Rattus norvegicus Aak1 (AP2-associated protein kinase 1)

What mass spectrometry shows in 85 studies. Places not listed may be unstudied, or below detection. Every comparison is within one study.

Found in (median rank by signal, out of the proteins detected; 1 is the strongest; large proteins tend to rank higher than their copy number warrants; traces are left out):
  visual cortex — rank 150 of 1900 (1 study)
  medial amygdala — rank 260 of 4500 (1 study)
  frontal cortex — rank 340 of 5800 (2 studies, 310 to 380)
  neurointermediate lobe of pituitary — rank 420 of 7400 (2 studies, 370 to 470)
  hippocampus — rank 360 of 4200 (10 studies, middle half 240 to 520)
  cerebellum molecular layer — rank 440 of 5100 (1 study)
  cerebellar white matter — rank 440 of 4900 (1 study)
  neocortex — rank 380 of 3300 (1 study)
  lateral septum — rank 470 of 3800 (1 study)
  medial prefrontal cortex — rank 580 of 4500 (1 study)
  brain — rank 520 of 3100 (8 studies, middle half 370 to 710)
  cerebral cortex — rank 630 of 3900 (1 study)
  nucleus accumbens — rank 850 of 5900 (2 studies, 740 to 960)
  spinal cord — rank 930 of 5500 (4 studies, 700 to 1700)
  trigeminal ganglion — rank 900 of 4800 (1 study)
  cortical neurons — rank 920 of 4700 (1 study)
  left atrium — rank 1000 of 5600 (1 study)
  right atrium — rank 1100 of 5700 (1 study)
  primitive heart tube — rank 1600 of 7100 (1 study)
  cardiomyocytes — rank 1100 of 3000 (3 studies, 880 to 1800)
  left ventricle — rank 1500 of 5400 (1 study)
  spinal dorsal horn — rank 830 of 1700 (1 study)
  spleen — rank 1100 of 2600 (1 study)
  INS-1E cells — rank 2100 of 10000 (1 study)
  right ventricle — rank 1600 of 5300 (1 study)
  PC12 cells — rank 1200 of 2900 (2 studies)
  heart — rank 1500 of 4200 (9 studies, middle half 1200 to 2500)
  heart primordium — rank 2100 of 7200 (1 study)
  bone marrow mesenchymal stromal cells — rank 2300 of 7300 (1 study)
  heart ventricle — rank 1300 of 2100 (1 study)
  thymus — rank 1800 of 3800 (1 study)
  NR8383 cells — rank 2300 of 6000 (1 study)
  spermatocytes — rank 2000 of 4300 (1 study)
  lung — rank 2100 of 5100 (3 studies, 1500 to 2700)
  spermatids — rank 2100 of 4200 (1 study)
  Sertoli cells — rank 2200 of 4400 (1 study)
  ovary — rank 1700 of 2400 (1 study)
  kidney — rank 2500 of 5100 (5 studies, 1400 to 2800)
  testis — rank 1900 of 2900 (3 studies, 1700 to 2900)
  prostate — rank 2300 of 3900 (1 study)
  INS-1 cells — rank 2600 of 5000 (1 study)
  INS-1 832/13 cells — rank 2100 of 3200 (1 study)
  heart left ventricle — rank 2200 of 3400 (3 studies, 2100 to 2500)
  glomerulus — rank 3000 of 6200 (1 study)
  astrocytes — rank 2300 of 3700 (1 study)
  kidney tubules — rank 3200 of 5900 (1 study)
  cultured neuronal cells — rank 3300 of 6300 (1 study)
  submandibular gland — rank 2900 of 4700 (1 study)
  atrial cardiomyocytes — rank 2900 of 4400 (1 study)
  R28 cells — rank 2900 of 4200 (1 study)

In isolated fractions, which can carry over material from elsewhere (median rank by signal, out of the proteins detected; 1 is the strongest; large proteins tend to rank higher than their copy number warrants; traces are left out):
  brain, synaptic vesicles — rank 70 of 2300 (2 studies, 66 to 73)
  prefrontal cortex, synaptosomes — rank 130 of 1800 (1 study)
  hippocampus, synaptoneurosomes — rank 280 of 3800 (1 study)
  frontal cortex, synaptosomes — rank 370 of 6700 (1 study)
  hippocampus, synaptosomes — rank 240 of 2100 (1 study)
  cultured neurons, membranes — rank 250 of 2300 (1 study)
  striatum, membranes — rank 280 of 2400 (1 study)
  prefrontal cortex, non-synaptic mitochondria — rank 190 of 960 (1 study)
  INS-1E cells, cytoplasm — rank 1000 of 6800 (1 study)
  INS-1E cells, nucleus — rank 1900 of 9300 (1 study)

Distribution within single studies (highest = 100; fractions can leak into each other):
  left atrium 100, right atrium 85, left ventricle 55, right ventricle 48
  brain 100, heart 22, spleen 16, kidney 10, down to liver 4
  fractions of INS-1E cells: cytoplasm 100, nucleus 40, whole 30, membranes 8

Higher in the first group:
  7-day myotubes vs undifferentiated myoblasts [membrane-enriched fraction of rat L6 myoblast cell line differentiated into myotubes]: 1.4x (n=3)
  ATG5 knockout vs wild type [rat PC12 cells (total cell lysate)]: 1.7x (n=3)

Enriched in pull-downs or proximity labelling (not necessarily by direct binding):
  wild-type 14-3-3 pull-down vs K49E mutant 14-3-3 pull-down, both with vehicle [GST-14-3-3 epsilon pull-downs from cortical neuron lysate of embryonic rats]: quantified only in WT vehicle (n=3)
  TTBK2 pull-down vs GFP control [streptavidin pull-downs of biotinylated proteins from cultured rat cortical neurons expressing BioID2 fusions]: 4.7x (n=3)

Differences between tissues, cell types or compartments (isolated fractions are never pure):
  outer fraction vs inner fraction [decellularized extracellular matrix from adult Sprague-Dawley rat adrenal cortex]: 1.9x lower (n=6)
  synaptic vesicle fraction vs synaptosome fraction [Rattus norvegicus brain]: 17x higher (n=3)
  brain vs liver [Rattus norvegicus]: quantified only in brain (n=3)
  cytoplasm vs total lysate [Rattus norvegicus INS-1E cells]: 2.5x higher (n=3)
  membrane fraction vs total lysate [Rattus norvegicus INS-1E cells]: 4.3x lower (n=3)
  left atrium vs left ventricle [heart tissue of rats]: 1.7x higher (n=3)
  liver vs brain [Rattus norvegicus]: 25x lower (n=8, technical repeats)
  right atrium vs right ventricle [heart tissue of rats]: 1.8x higher (n=3)

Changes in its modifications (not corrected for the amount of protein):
  S619 phosphorylation (P0C1X8): hyperosmotic stress vs untreated [differentiated rat L6 myotubes]: 2.5x higher (n=3)
  S638 phosphorylation (P0C1X8): cyclosporine A (3 days) vs saline vehicle [kidney of Wistar rats]: 1.8x higher (n=4)
  S653 phosphorylation (P0C1X8): DNP vs untreated [differentiated rat L6 myotubes]: 3.3x higher (n=4)
  S653 phosphorylation (P0C1X8): aripiprazole vs untreated [differentiated rat L6 myotubes]: 5.6x higher (n=4)
  S653 phosphorylation (P0C1X8): AICAR and A-769662 vs untreated [differentiated rat L6 myotubes]: 2.7x higher (n=3)
  S671 phosphorylation (P0C1X8): DNP vs untreated [differentiated rat L6 myotubes]: 3.6x higher (n=4)
  S679 phosphorylation (P0C1X8): cyclosporine A (3 days) vs saline vehicle [kidney of Wistar rats]: 1.5x lower (n=4)
  S847 phosphorylation (P0C1X8): DNP vs untreated [differentiated rat L6 myotubes]: 9.9x higher (n=4)
  S847 phosphorylation (P0C1X8): aripiprazole vs untreated [differentiated rat L6 myotubes]: 11x higher (n=4)
  S851 phosphorylation (P0C1X8): DNP vs untreated [differentiated rat L6 myotubes]: 8.8x higher (n=4)
  S851 phosphorylation (P0C1X8): aripiprazole vs untreated [differentiated rat L6 myotubes]: 5.4x higher (n=4)
  T675 phosphorylation (P0C1X8): aripiprazole vs untreated [differentiated rat L6 myotubes]: 2.4x higher (n=4)
  T675 phosphorylation (P0C1X8): AICAR and A-769662 vs untreated [differentiated rat L6 myotubes]: 2.2x higher (n=3)